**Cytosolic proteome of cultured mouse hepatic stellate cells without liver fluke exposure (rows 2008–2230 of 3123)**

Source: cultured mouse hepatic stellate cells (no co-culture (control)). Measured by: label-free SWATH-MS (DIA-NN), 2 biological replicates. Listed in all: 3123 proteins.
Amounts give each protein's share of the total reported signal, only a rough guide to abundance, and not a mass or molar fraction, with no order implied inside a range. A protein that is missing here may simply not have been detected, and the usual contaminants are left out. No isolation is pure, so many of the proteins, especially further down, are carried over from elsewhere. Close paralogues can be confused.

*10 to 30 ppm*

| Gene name | Name | Known location |
| --- | --- | --- |
| Acadm | Medium-chain specific acyl-CoA dehydrogenase, mitochondrial | mitochondrion |
| Acads | Short-chain specific acyl-CoA dehydrogenase, mitochondrial | mitochondrion |
| Acp6 | Lysophosphatidic acid phosphatase type 6 | mitochondrion |
| Actr1a | Alpha-centractin | cytoplasm and cytoskeleton |
| Add3 | Gamma-adducin | cytoplasm and cytoskeleton |
| Aifm1 | Apoptosis-inducing factor 1, mitochondrial | mitochondrion and cytoplasm |
| Ak4 | Adenylate kinase 4, mitochondrial | mitochondrion |
| Aldh1l2 | Mitochondrial 10-formyltetrahydrofolate dehydrogenase | mitochondrion |
| Anapc4 | Anaphase-promoting complex subunit 4 | nucleus |
| Ap3d1 | AP-3 complex subunit delta-1 | cytoplasm and Golgi |
| Aqr | RNA helicase aquarius | nucleus and nucleoplasm |
| Araf | Serine/threonine-protein kinase A-Raf |  |
| Arf6 | ADP-ribosylation factor 6 | cytoplasm and cytosol |
| Arfgap2 | ADP-ribosylation factor GTPase-activating protein 2 | cytoplasm and Golgi |
| Arglu1 | Arginine and glutamate-rich protein 1 | nucleus and chromosome |
| Arhgef1 | Rho guanine nucleotide exchange factor 1 | cytoplasm and membrane |
| Arih1 | E3 ubiquitin-protein ligase ARIH1 | cytoplasm and nucleus |
| Asap1 | Arf-GAP with SH3 domain, ANK repeat and PH domain-containing protein 1 | cytoplasm and membrane |
| Atl2 | Atlastin-2 | endoplasmic reticulum |
| Atp1b3 | Sodium/potassium-transporting ATPase subunit beta-3 | apical cell membrane and basolateral cell membrane |
| Atp6ap2 | Renin receptor | endoplasmic reticulum and lysosome |
| Atp6v0d1 | V-type proton ATPase subunit d 1 | membrane and lysosome |
| Atrx | Transcriptional regulator ATRX | nucleus and chromosome |
| Baiap2 | BAR/IMD domain-containing adapter protein 2 | cytoplasm and membrane |
| Bola1 | BolA-like protein 1 | mitochondrion |
| Brix1 | Ribosome biogenesis protein BRX1 homolog | nucleus and nucleolus |
| C1qbp | Complement component 1 Q subcomponent-binding protein, mitochondrial | mitochondrion and nucleus |
| Camk1 | Calcium/calmodulin-dependent protein kinase type 1 | cytoplasm and nucleus |
| Carhsp1 | Calcium-regulated heat stable protein 1 | cytoplasm and p-body |
| Cd248 | Endosialin | membrane |
| Cd82 | CD82 antigen | cell membrane and cytoplasmic vesicle |
| Cdc123 | Translation initiation factor eIF2 assembly protein | cytoplasm |
| Cdc23 | Cell division cycle protein 23 homolog |  |
| Cdipt | CDP-diacylglycerol--inositol 3-phosphatidyltransferase | endoplasmic reticulum and cell membrane |
| Cdkn2aip | CDKN2A-interacting protein | nucleus and nucleoplasm |
| Cebpz | CCAAT/enhancer-binding protein zeta | nucleus |
| Cenpv | Centromere protein V | chromosome and centromere |
| Ces2g | Carboxylic ester hydrolase |  |
| Chd1 | Chromodomain-helicase-DNA-binding protein 1 | nucleus and cytoplasm |
| Chuk | Inhibitor of nuclear factor kappa-B kinase subunit alpha | cytoplasm and nucleus |
| Ciapin1 | Anamorsin | cytoplasm and nucleus |
| Clasp1 | CLIP-associating protein 1 | cytoplasm and cytoskeleton |
| Clp1 | Polyribonucleotide 5'-hydroxyl-kinase Clp1 | nucleus |
| Col3a1 | Collagen alpha-1(III) chain | secreted and extracellular space |
| Col4a2 | Collagen alpha-2(IV) chain | secreted and extracellular space |
| Coq7 | NADPH-dependent 3-demethoxyubiquinone 3-hydroxylase, mitochondrial | mitochondrion |
| Cpsf3 | Cleavage and polyadenylation specificity factor subunit 3 | nucleus |
| Cryzl1 | Quinone oxidoreductase-like protein 1 | early endosome |
| Csad | Cysteine sulfinic acid decarboxylase |  |
| Cstf2t | Cleavage stimulation factor subunit 2 tau variant | nucleus |
| Ctdp1 | RNA polymerase II subunit A C-terminal domain phosphatase | nucleus and cytoplasm |
| Ctr9 | RNA polymerase-associated protein CTR9 homolog | nucleus |
| Cyb5a | Cytochrome b5 | endoplasmic reticulum and microsome membrane |
| Dctn4 | Dynactin subunit 4 | cytoplasm and cytoskeleton |
| Ddost | Dolichyl-diphosphooligosaccharide--protein glycosyltransferase 48 kDa subunit | endoplasmic reticulum |
| Ddx24 | ATP-dependent RNA helicase DDX24 | cytoplasm and nucleus |
| Ddx47 | Probable ATP-dependent RNA helicase DDX47 | nucleus and nucleolus |
| Ddx56 | Probable ATP-dependent RNA helicase DDX56 | nucleus and nucleolus |
| Dhx16 | Pre-mRNA-splicing factor ATP-dependent RNA helicase DHX16 |  |
| Dlgap5 | Disks large-associated protein 5 | nucleus and cytoplasm |
| Dnaaf10 | Dynein axonemal assembly factor 10 | dynein axonemal particle |
| Dnajb4 | DnaJ homolog subfamily B member 4 | cytoplasm and cell membrane |
| Dok1 | Docking protein 1 | cytoplasm and nucleus |
| Dpp9 | Dipeptidyl peptidase 9 | cytoplasm and cytosol |
| Dvl2 | Segment polarity protein dishevelled homolog DVL-2 | cell membrane and cytoplasm |
| Dync1li2 | Cytoplasmic dynein 1 light intermediate chain 2 | cytoplasm and cytoskeleton |
| Ebna1bp2 | Probable rRNA-processing protein EBP2 | nucleus and nucleolus |
| Ecm1 | Extracellular matrix protein 1 | secreted and extracellular space |
| Eif2b1 | Translation initiation factor eIF2B subunit alpha | cytoplasm and cytosol |
| Elac2 | Zinc phosphodiesterase ELAC protein 2 | mitochondrion and nucleus |
| Eml4 | Echinoderm microtubule-associated protein-like 4 | cytoplasm and cytoskeleton |
| Erap1 | Endoplasmic reticulum aminopeptidase 1 | endoplasmic reticulum |
| Eri1 | 3'-5' exoribonuclease 1 | cytoplasm and nucleus |
| Esyt1 | Extended synaptotagmin-1 | endoplasmic reticulum and cell membrane |
| Exoc4 | Exocyst complex component 4 | midbody and midbody ring |
| Exosc9 | Exosome complex component RRP45 | cytoplasm and nucleus |
| Fam3c | Protein FAM3C | secreted and cytoplasmic vesicle |
| Fam91a1 | Protein FAM91A1 | Golgi and cytoplasmic vesicle |
| Fdxr | NADPH:adrenodoxin oxidoreductase, mitochondrial | mitochondrion |
| Frg1 | Protein FRG1 | nucleus and cajal body |
| Gcat | 2-amino-3-ketobutyrate coenzyme A ligase, mitochondrial | mitochondrion and nucleus |
| Gfm1 | Elongation factor G, mitochondrial | mitochondrion |
| Ggct | Gamma-glutamylcyclotransferase |  |
| Gigyf2 | GRB10-interacting GYF protein 2 |  |
| Gipc1 | PDZ domain-containing protein GIPC1 | cytoplasm and membrane |
| Gmppa | Mannose-1-phosphate guanylyltransferase regulatory subunit alpha | cytoplasm |
| Gtpbp4 | GTP-binding protein 4 | nucleus and nucleolus |
| Hdac1 | Histone deacetylase 1 | nucleus |
| Hexim1 | Protein HEXIM1 | nucleus and cytoplasm |
| Hint2 | Adenosine 5'-monophosphoramidase HINT2 | mitochondrion |
| Hsd17b4 | Peroxisomal multifunctional enzyme type 2 | peroxisome |
| Iars2 | Isoleucine--tRNA ligase, mitochondrial | mitochondrion |
| Irf2bp2 | Interferon regulatory factor 2-binding protein 2 | cytoplasm and nucleus |
| Kif11 | Kinesin-like protein KIF11 | cytoplasm and cytoskeleton |
| Kif1b | Kinesin-like protein KIF1B | cytoplasm and cytoskeleton |
| Kifc1 | Kinesin-like protein KIFC1 | nucleus and cytoplasm |
| Krr1 | KRR1 small subunit processome component homolog | nucleus and nucleolus |
| Larp4b | La-related protein 4B | cytoplasm and cytosol |
| Llgl1 | Lethal(2) giant larvae protein homolog 1 | early endosome membrane and Golgi |
| Llph | Protein LLP homolog | nucleus and nucleolus |
| Lnpk | Endoplasmic reticulum junction formation protein lunapark | endoplasmic reticulum |
| Luc7l3 | Luc7-like protein 3 | nucleus |
| Lyplal1 | Lysophospholipase-like protein 1 | cytoplasm and cytosol |
| Lzic | Protein LZIC |  |
| Map4k4 | Mitogen-activated protein kinase kinase kinase kinase 4 | cytoplasm |
| Mfap1a/Mfap1b | Microfibrillar-associated protein 1A | nucleus |
| Mms19 | MMS19 nucleotide excision repair protein homolog | nucleus and cytoplasm |
| Mogs | Mannosyl-oligosaccharide glucosidase | endoplasmic reticulum |
| Mpp1 | 55 kDa erythrocyte membrane protein | cell membrane and cell projection |
| Mrpl1 | Large ribosomal subunit protein uL1m | mitochondrion |
| Myof | Myoferlin | cell membrane and nucleus |
| Ncbp2 | Nuclear cap-binding protein subunit 2 | nucleus and cytoplasm |
| Ndufs1 | NADH-ubiquinone oxidoreductase 75 kDa subunit, mitochondrial | mitochondrion |
| Necap1 | Adaptin ear-binding coat-associated protein 1 | cytoplasmic vesicle and clathrin-coated vesicle membrane |
| Nploc4 | Nuclear protein localization protein 4 homolog | cytoplasm and cytosol |
| Nrbp1 | Nuclear receptor-binding protein | cytoplasm and cell cortex |
| Nt5dc3 | 5'-nucleotidase domain-containing protein 3 |  |
| Nup133 | Nuclear pore complex protein Nup133 | nucleus and nuclear pore complex |
| Nup37 | Nucleoporin Nup37 | chromosome and centromere |
| Nup43 | Nucleoporin Nup43 | chromosome and centromere |
| Palm | Paralemmin-1 | cell membrane and cell projection |
| Pde6d | Retinal rod rhodopsin-sensitive cGMP 3',5'-cyclic phosphodiesterase subunit delta | cytoplasm and cytosol |
| Pdgfra | Platelet-derived growth factor receptor alpha | cell membrane and cell projection |
| Pdlim2 | PDZ and LIM domain protein 2 | cytoplasm and cytoskeleton |
| Pgm3 | Phosphoacetylglucosamine mutase |  |
| Phb1 | Prohibitin 1 | mitochondrion and nucleus |
| Phldb1 | Pleckstrin homology-like domain family B member 1 |  |
| Plrg1 | Pleiotropic regulator 1 | nucleus |
| Plscr1 | Phospholipid scramblase 1 | cell membrane and nucleus |
| Plscr3 | Phospholipid scramblase 3 | mitochondrion and nucleus |
| Ppfia1 | Ppfia1 protein |  |
| Ppil3 | Peptidyl-prolyl cis-trans isomerase-like 3 |  |
| Ppm1a | Protein phosphatase 1A | nucleus and cytoplasm |
| Ppp4r3a | Serine/threonine-protein phosphatase 4 regulatory subunit 3A | cytoplasm and cytoskeleton |
| Ppt1 | Palmitoyl-protein thioesterase 1 | lysosome and secreted |
| Pqbp1 | Polyglutamine-binding protein 1 | nucleus and cytoplasmic granule |
| Praf2 | PRA1 family protein 2 | endosome membrane |
| Prcp | Lysosomal Pro-X carboxypeptidase | lysosome |
| Prkacb | cAMP-dependent protein kinase catalytic subunit beta | cytoplasm and cell membrane |
| Prkra | Interferon-inducible double-stranded RNA-dependent protein kinase activator A | cytoplasm and perinuclear region |
| Prmt3 | Protein arginine N-methyltransferase 3 | cytoplasm and cytosol |
| Prpf38b | Pre-mRNA-splicing factor 38B | nucleus |
| Prpsap1 | Phosphoribosyl pyrophosphate synthase-associated protein 1 |  |
| Psmg3 | Proteasome assembly chaperone 3 |  |
| Ptbp3 | Polypyrimidine tract-binding protein 3 |  |
| Ptgs1 | Prostaglandin G/H synthase 1 | microsome membrane and endoplasmic reticulum |
| Ptx3 | Pentraxin-related protein PTX3 | secreted |
| Purb | Transcriptional regulator protein Pur-beta | nucleus |
| Pus1 | Pseudouridylate synthase 1 homolog | nucleus and cytoplasm |
| Rab23 | Ras-related protein Rab-23 | cell membrane and cytoplasm |
| Rab5a | Ras-related protein Rab-5A | cell membrane and early endosome membrane |
| Rabep2 | Rab GTPase-binding effector protein 2 | cytoplasm and early endosome |
| Rabggta | Geranylgeranyl transferase type-2 subunit alpha |  |
| Rabggtb | Geranylgeranyl transferase type-2 subunit beta |  |
| Rap1b | Ras-related protein Rap-1b | cell membrane and cytoplasm |
| Rap1gds1 | Rap1 GTPase-GDP dissociation stimulator 1 | cytoplasm and cytosol |
| Rbm14 | RNA-binding protein 14 | nucleus and nucleolus |
| Rbm17 | Splicing factor 45 | nucleus |
| Rbm25 | RNA-binding protein 25 | nucleus and cytoplasm |
| Rbms1 | RNA-binding motif, single-stranded-interacting protein 1 | nucleus |
| Rbpj | Recombining binding protein suppressor of hairless | nucleus and cytoplasm |
| Ripk3 | Receptor-interacting serine/threonine-protein kinase 3 | cytoplasm and cytosol |
| Sart1 | U4/U6.U5 tri-snRNP-associated protein 1 | nucleus |
| Scaf8 | SR-related and CTD-associated factor 8 | nucleus |
| Scrib | Protein scribble homolog | cell membrane and cell junction |
| Sdf2l1 | Stromal cell-derived factor 2-like protein 1 | endoplasmic reticulum |
| Sil1 | Nucleotide exchange factor SIL1 | endoplasmic reticulum |
| Slc2a1 | Solute carrier family 2, facilitated glucose transporter member 1 | cell membrane and photoreceptor inner segment |
| Slc35f6 | Solute carrier family 35 member F6 | mitochondrion and lysosome |
| Slc7a6os | Probable RNA polymerase II nuclear localization protein SLC7A6OS | cytoplasm and nucleus |
| Snf8 | Vacuolar-sorting protein SNF8 | cytoplasm and endosome membrane |
| Snrnp40 | U5 small nuclear ribonucleoprotein 40 kDa protein | nucleus |
| Snrpc | U1 small nuclear ribonucleoprotein C | nucleus |
| Snx17 | Sorting nexin-17 | cytoplasm and early endosome |
| Snx18 | Sorting nexin-18 | endomembrane system and endosome membrane |
| Snx7 | Sorting nexin-7 | early endosome membrane |
| Spats2 | Spermatogenesis-associated serine-rich protein 2 | cytoplasm |
| Spcs2 | Signal peptidase complex subunit 2 | endoplasmic reticulum |
| Stat5b | Signal transducer and activator of transcription 5B | cytoplasm and nucleus |
| Stk24 | Serine/threonine-protein kinase 24 | cytoplasm and nucleus |
| Stk3 | Serine/threonine-protein kinase 3 | cytoplasm and nucleus |
| Strn | Striatin | cytoplasm and membrane |
| Stxbp1 | Syntaxin-binding protein 1 | cytoplasm and cytosol |
| Suclg2 | Succinate--CoA ligase [GDP-forming] subunit beta, mitochondrial | mitochondrion |
| Sympk | Symplekin | cytoplasm and cytoskeleton |
| Syne2 | Nesprin-2 | nucleus and sarcoplasmic reticulum membrane |
| Tax1bp3 | Tax1-binding protein 3 | cytoplasm and nucleus |
| Tgfb1i1 | Transforming growth factor beta-1-induced transcript 1 protein | cell junction and focal adhesion |
| Timm8a1 | Mitochondrial import inner membrane translocase subunit Tim8 A | mitochondrion |
| Tmem65 | Transmembrane protein 65 | cell membrane and mitochondrion |
| Tom1l2 | TOM1-like protein 2 |  |
| Tor1b | Torsin-1B | endoplasmic reticulum and nucleus |
| transcript=maker-scaffold10x_1476_pilon-snap-gene-0.42-mRNA-1 |  |  |
| transcript=maker-scaffold10x_201_pilon-snap-gene-0.2-mRNA-1 |  |  |
| transcript=maker-scaffold10x_445_pilon-snap-gene-0.30-mRNA-1 |  |  |
| Trappc5 | Trafficking protein particle complex subunit 5 | Golgi and endoplasmic reticulum |
| Trim3 | Tripartite motif-containing protein 3 | cytoplasm and early endosome |
| Trip6 | Thyroid receptor-interacting protein 6 | cytoplasm and cytoskeleton |
| Ttc4 | Tetratricopeptide repeat protein 4 | nucleus and nucleoplasm |
| Twf2 | Twinfilin-2 | cytoplasm and cytoskeleton |
| Uba5 | Ubiquitin-like modifier-activating enzyme 5 | cytoplasm and nucleus |
| Ube2a | Ubiquitin-conjugating enzyme E2 A | late endosome and lysosome |
| Ube2c | Ubiquitin-conjugating enzyme E2 C |  |
| Ubr2 | E3 ubiquitin-protein ligase UBR2 | nucleus and chromosome |
| Ubxn4 | UBX domain-containing protein 4 | endoplasmic reticulum and nucleus |
| Ufl1 | E3 UFM1-protein ligase 1 | endoplasmic reticulum and cytoplasm |
| Ugt1a7 | UDP-glucuronosyltransferase 1A7 | endoplasmic reticulum |
| Uqcrc1 | Cytochrome b-c1 complex subunit 1, mitochondrial | mitochondrion |
| Usp4 | Ubiquitin carboxyl-terminal hydrolase 4 | cytoplasm and nucleus |
| Utp18 | U3 small nucleolar RNA-associated protein 18 homolog | nucleus and nucleolus |
| Vcan | Versican core protein | secreted and extracellular space |
| Vnn1 | Pantetheinase | cell membrane |
| Vps18 | Vacuolar protein sorting-associated protein 18 homolog | late endosome membrane and lysosome |
| Vps35l | VPS35 endosomal protein-sorting factor-like | membrane and endosome |
| Vps36 | Vacuolar protein-sorting-associated protein 36 | cytoplasm and endosome |
| Vwa5a | von Willebrand factor A domain-containing protein 5A |  |
| Wbp11 | WW domain-binding protein 11 | nucleus and cytoplasm |
| Wdr26 | WD repeat-containing protein 26 | cytoplasm and nucleus |
| Wdr75 | WD repeat-containing protein 75 | nucleus and nucleolus |
| Xpo7 | Exportin-7 | cytoplasm and nucleus |
| Yars2 | Tyrosine--tRNA ligase, mitochondrial | mitochondrion |
| Ylpm1 | YLP motif-containing protein 1 | nucleus |
| Zw10 | Centromere/kinetochore protein zw10 homolog | cytoplasm and endoplasmic reticulum |